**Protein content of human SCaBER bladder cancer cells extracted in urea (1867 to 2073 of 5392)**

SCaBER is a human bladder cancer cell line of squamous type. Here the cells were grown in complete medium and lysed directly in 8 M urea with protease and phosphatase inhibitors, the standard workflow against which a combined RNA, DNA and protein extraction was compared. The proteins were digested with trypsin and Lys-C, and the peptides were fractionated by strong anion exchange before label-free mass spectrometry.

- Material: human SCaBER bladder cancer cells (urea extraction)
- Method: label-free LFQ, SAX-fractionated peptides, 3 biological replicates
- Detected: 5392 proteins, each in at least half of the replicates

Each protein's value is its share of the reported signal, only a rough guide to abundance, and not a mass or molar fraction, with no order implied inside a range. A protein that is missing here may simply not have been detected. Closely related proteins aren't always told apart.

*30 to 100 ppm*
- AAR2 Protein AAR2 homolog
- ACAP2 Arf-GAP with coiled-coil, ANK repeat and PH domain-containing protein 2
- ACP1 Low molecular weight phosphotyrosine protein phosphatase
- ADA Adenosine deaminase
- AIFM2 Ferroptosis suppressor protein 1
- AKAP8 A-kinase anchor protein 8
- ALDH1B1 Aldehyde dehydrogenase X, mitochondrial
- ANAPC5 Anaphase-promoting complex subunit 5
- ANK3 Ankyrin-3
- ANKFY1 Rabankyrin-5
- APOBEC3C DNA dC->dU-editing enzyme APOBEC-3C
- ARFIP1 Arfaptin-1
- ARID1B AT-rich interactive domain-containing protein 1B
- ARL8B ADP-ribosylation factor-like protein 8B
- ARPC5 Actin-related protein 2/3 complex subunit 5
- ATP13A1 Endoplasmic reticulum transmembrane helix translocase
- ATP1B1 Sodium/potassium-transporting ATPase subunit beta-1
- ATP6V1C1 V-type proton ATPase subunit C 1
- ATP6V1G1 V-type proton ATPase subunit G 1
- ATXN2L Ataxin-2-like protein
- B4GALT1 Beta-1,4-galactosyltransferase 1
- BAZ1B Tyrosine-protein kinase BAZ1B
- BIN1 Myc box-dependent-interacting protein 1
- BIRC6 Dual E2 ubiquitin-conjugating enzyme/E3 ubiquitin-protein ligase BIRC6
- BRAT1 Integrator complex assembly factor BRAT1
- C17orf75 Protein Njmu-R1
- CANT1 Soluble calcium-activated nucleotidase 1
- CARMIL1 F-actin-uncapping protein LRRC16A
- CAT Catalase
- CBX5 Chromobox protein homolog 5
- CDC40 Pre-mRNA-processing factor 17
- CDC73 Parafibromin
- CDK9 Cyclin-dependent kinase 9
- CEP97 Centrosomal protein of 97 kDa
- CIAO2A Cytosolic iron-sulfur assembly component 2A
- CIAPIN1 Anamorsin
- CLIP1 CAP-Gly domain-containing linker protein 1
- COG1 Conserved oligomeric Golgi complex subunit 1
- COPE Coatomer subunit epsilon
- COQ6 Ubiquinone biosynthesis monooxygenase COQ6, mitochondrial
- CREBBP CREB-binding protein
- CRLF3 Cytokine receptor-like factor 3
- CSRP1 Cysteine and glycine-rich protein 1
- CWF19L1 CWF19-like protein 1
- CYRIB CYFIP-related Rac1 interactor B
- DBNL Drebrin-like protein
- DEK Protein DEK
- DLG1 Disks large homolog 1
- DPM1 Dolichol-phosphate mannosyltransferase subunit 1
- EED Polycomb protein EED
- EFHD2 EF-hand domain-containing protein D2
- EFL1 Elongation factor-like GTPase 1
- EHMT2 Histone-lysine N-methyltransferase EHMT2
- ELOB Elongin-B
- EMC2 ER membrane protein complex subunit 2
- ENOPH1 Enolase-phosphatase E1
- ERC1 ELKS/Rab6-interacting/CAST family member 1
- ERH Enhancer of rudimentary homolog
- ETFB Electron transfer flavoprotein subunit beta
- EVPL Envoplakin
- EXOSC2 Exosome complex component RRP4
- FABP5 Fatty acid-binding protein 5
- FBLIM1 Filamin-binding LIM protein 1
- FHIP2A FHF complex subunit HOOK interacting protein 2A
- FKBP10 Peptidyl-prolyl cis-trans isomerase FKBP10
- FPGS Folylpolyglutamate synthase, mitochondrial
- FUS RNA-binding protein FUS
- GDAP1 Ganglioside-induced differentiation-associated protein 1
- GET4 Golgi to ER traffic protein 4 homolog
- GMEB1 Glucocorticoid modulatory element-binding protein 1
- GMPPA Mannose-1-phosphate guanylyltransferase regulatory subunit alpha
- GMPR2 GMP reductase 2
- GSK3B Glycogen synthase kinase-3 beta
- GTF3C4 General transcription factor 3C polypeptide 4
- HAUS8 HAUS augmin-like complex subunit 8
- HSPA14 Heat shock 70 kDa protein 14
- ILVBL 2-hydroxyacyl-CoA lyase 2
- IPO8 Importin-8
- IREB2 Iron-responsive element-binding protein 2
- KIF21A Kinesin-like protein KIF21A
- KIFBP KIF-binding protein
- LACTB Serine beta-lactamase-like protein LACTB, mitochondrial
- LIN7C Protein lin-7 homolog C
- LPCAT2 Lysophosphatidylcholine acyltransferase 2
- LRWD1 Leucine-rich repeat and WD repeat-containing protein 1
- LSM12 Protein LSM12
- LSM14A Protein LSM14 homolog A
- LUM Lumican
- MAD2L1 Mitotic spindle assembly checkpoint protein MAD2A
- MAGEA3 Melanoma-associated antigen 3
- MAK16 Protein MAK16 homolog
- MDH1 Malate dehydrogenase, cytoplasmic
- MED19 Mediator of RNA polymerase II transcription subunit 19
- MEPCE 7SK snRNA methylphosphate capping enzyme
- MICAL3 [F-actin]-monooxygenase MICAL3
- MICOS13 MICOS complex subunit MIC13
- MLEC Malectin
- MRI1 Methylthioribose-1-phosphate isomerase
- MRPL41 Large ribosomal subunit protein mL41
- MRPL44 Large ribosomal subunit protein mL44
- MRPS22 Small ribosomal subunit protein mS22
- MRPS28 Small ribosomal subunit protein bS1m
- MSH6 DNA mismatch repair protein Msh6
- MTCH2 Mitochondrial carrier homolog 2
- MYH10 Myosin-10
- MYO5A Unconventional myosin-Va
- N4BP1 NEDD4-binding protein 1
- NAGLU Alpha-N-acetylglucosaminidase
- NAXE NAD(P)H-hydrate epimerase
- NCAPG2 Condensin-2 complex subunit G2
- NCEH1 Neutral cholesterol ester hydrolase 1
- NDUFAF4 NADH dehydrogenase [ubiquinone] 1 alpha subcomplex assembly factor 4
- NEMF Ribosome quality control complex subunit NEMF
- NF1 Neurofibromin
- NFS1 Cysteine desulfurase
- NIT1 Deaminated glutathione amidase
- NRAS GTPase NRas
- NSFL1C NSFL1 cofactor p47
- NUP107 Nuclear pore complex protein Nup107
- NUP188 Nucleoporin NUP188
- NUP210 Nuclear pore membrane glycoprotein 210
- NUP35 Nucleoporin NUP35
- NUP43 Nucleoporin Nup43
- NUP54 Nucleoporin p54
- OSBPL8 Oxysterol-binding protein-related protein 8
- PAFAH1B1 Platelet-activating factor acetylhydrolase IB subunit beta
- PAK1IP1 p21-activated protein kinase-interacting protein 1
- PARP10 Protein mono-ADP-ribosyltransferase PARP10
- PATL1 Protein PAT1 homolog 1
- PCK2 Phosphoenolpyruvate carboxykinase [GTP], mitochondrial
- PDPR Pyruvate dehydrogenase phosphatase regulatory subunit, mitochondrial
- PIH1D1 PIH1 domain-containing protein 1
- PLA2G4A Cytosolic phospholipase A2
- PLXNA2 Plexin-A2
- POGZ Pogo transposable element with ZNF domain
- PPIE Peptidyl-prolyl cis-trans isomerase E
- PPM1F Protein phosphatase 1F
- PPP1R7 Protein phosphatase 1 regulatory subunit 7
- PRIM1 DNA primase small subunit
- PRNP Major prion protein
- PRRC1 Protein PRRC1
- PSPC1 Paraspeckle component 1
- PTK2 Focal adhesion kinase 1
- PUM3 Pumilio homolog 3
- PWP2 Periodic tryptophan protein 2 homolog
- QSOX2 Sulfhydryl oxidase 2
- RAB11B/RAB11A Ras-related protein Rab-11B
- RAB21 Ras-related protein Rab-21
- RAB22A Ras-related protein Rab-22A
- RAB38 Ras-related protein Rab-38
- RAD50 DNA repair protein RAD50
- RB1 Retinoblastoma-associated protein
- RBBP9 Serine hydrolase RBBP9
- RBM10 RNA-binding protein 10
- RBM19 Probable RNA-binding protein 19
- RBM28 RNA-binding protein 28
- RDH11 Retinol dehydrogenase 11
- RHOA Transforming protein RhoA
- RPL24 Large ribosomal subunit protein eL24
- RPL36AL/RPL36A Ribosomal protein eL42-like
- RPL7L1 Ribosomal protein uL30-like
- RSU1 Ras suppressor protein 1
- RWDD1 RWD domain-containing protein 1
- S100A2 Protein S100-A2
- SCARB2 Lysosome membrane protein 2
- SCP2 Sterol carrier protein 2
- SDF4 45 kDa calcium-binding protein
- SIPA1L1 Signal-induced proliferation-associated 1-like protein 1
- SIX4 Homeobox protein SIX4
- SKIC2 Superkiller complex protein 2
- SLC1A5 Neutral amino acid transporter B(0)
- SLC25A11 Mitochondrial 2-oxoglutarate/malate carrier protein
- SMARCAD1 SWI/SNF-related matrix-associated actin-dependent regulator of chromatin subfamily A containing DEAD/H box 1
- SMC1A Structural maintenance of chromosomes protein 1A
- SNX4 Sorting nexin-4
- STIM1 Stromal interaction molecule 1
- SUCLA2 Succinate--CoA ligase [ADP-forming] subunit beta, mitochondrial
- SUPT4H1 Transcription elongation factor SPT4
- SUPT5H Transcription elongation factor SPT5
- TACO1 Translational activator of cytochrome c oxidase 1
- TARBP1 tRNA (guanosine(18)-2'-O)-methyltransferase TARBP1
- THOP1 Thimet oligopeptidase
- TMCO1 Calcium load-activated calcium channel
- TMEM126A Transmembrane protein 126A
- TNS4 Tensin-4
- TOR1AIP1 Torsin-1A-interacting protein 1
- TPMT Thiopurine S-methyltransferase
- TRIM32 E3 ubiquitin-protein ligase TRIM32
- TRIO Triple functional domain protein
- TRMT1L tRNA (guanine(27)-N(2))-dimethyltransferase
- TRMT6 tRNA (adenine(58)-N(1))-methyltransferase non-catalytic subunit TRM6
- TRRAP Transformation/transcription domain-associated protein
- TYMS Thymidylate synthase
- U2SURP U2 snRNP-associated SURP motif-containing protein
- UBE4B Ubiquitin conjugation factor E4 B
- UBR2 E3 ubiquitin-protein ligase UBR2
- USP22 Ubiquitin carboxyl-terminal hydrolase 22
- USP42 Ubiquitin carboxyl-terminal hydrolase 42
- USP48 Ubiquitin carboxyl-terminal hydrolase 48
- UTP23 rRNA-processing protein UTP23 homolog
- VPS41 Vacuolar protein sorting-associated protein 41 homolog
- WASHC5 WASH complex subunit 5
- WDR11 WD repeat-containing protein 11
- WDR44 WD repeat-containing protein 44
- WDR5 WD repeat-containing protein 5
- WDR82 WD repeat-containing protein 82
- XPOT Exportin-T